Zinc chaperone YjiA (yjiA) in Escherichia coli [P24203]

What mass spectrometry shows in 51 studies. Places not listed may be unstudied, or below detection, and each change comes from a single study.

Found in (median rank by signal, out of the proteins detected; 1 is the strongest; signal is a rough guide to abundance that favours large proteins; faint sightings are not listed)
- cultured cells (Escherichia coli with Escherichia virus T7) | #850 of 2700 (1 study)
- adhered cells | #590 of 1000 (1 study)
- cultured cells | #810 of 1900 (46 studies, middle half 680 to 1000)
- biofilm | #980 of 2400 (1 study)
- cultured cells (Escherichia coli with Escherichia phage hildybeyeler) | #1000 of 2400 (1 study)

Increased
- Escherichia coli W3110 Δrha cells carrying a rhamnose-inducible expression vector, grown in LB; periplasmic hGH production (DsbA signal peptide) vs empty vector: 2.5-fold (n=3)
- Escherichia coli W3110 Δrha cells carrying a rhamnose-inducible expression vector, grown in LB; periplasmic hGH production (OmpA signal peptide) vs empty vector: 2.3-fold (n=3)
- Escherichia coli K-12 MG1655 cells grown in Gutnick minimal medium and nitrogen-starved for 24 h; hfq deletion vs wild type: 2-fold (n=3)
- Escherichia coli BLR(DE3) cells grown in Luria Bertani broth; stationary phase (22 h) vs exponential phase (3 h): 2.1-fold (n=5)
- human SNU-C5 colorectal cancer cells; EPEC-1 infection (2 h) vs uninfected: 17-fold (n=2)
- human SNU-C5 colorectal cancer cells; EPEC-2 infection (2 h) vs uninfected: 15-fold (n=2)
- human SNU-C5 colorectal cancer cells; EPEC-1 TirAA infection (2 h) vs uninfected: 21-fold (n=2)

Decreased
- Escherichia coli K-12 cells; editing-deficient IleRS vs wild-type IleRS, both with clpB deletion and valine added: 1.5-fold (n=4)
- Escherichia coli K-12 cells; editing-deficient IleRS vs wild-type IleRS, both with clpB deletion and norvaline added: 1.6-fold (n=4)
- Escherichia coli K-12 cells; valine added vs no addition, editing-deficient IleRS with clpB deletion: 1.6-fold (n=4)
- Escherichia coli K-12 cells; norvaline added vs no addition, editing-deficient IleRS with clpB deletion: 1.6-fold (n=4)
- Escherichia coli K-12 MG1655 cells grown in MOPS glucose minimal medium; aerobic vs anaerobic growth, wild type: 1.7-fold (n=3)
- Escherichia coli K-12 cells growing in LB; 90 min outgrowth vs stationary phase (0 min): quantified only in 0 min (n=2)
- extraintestinal pathogenic Escherichia coli strain UTI89 grown in LB to mid-log phase; miaA deletion vs wild type: 2.5-fold (n=3)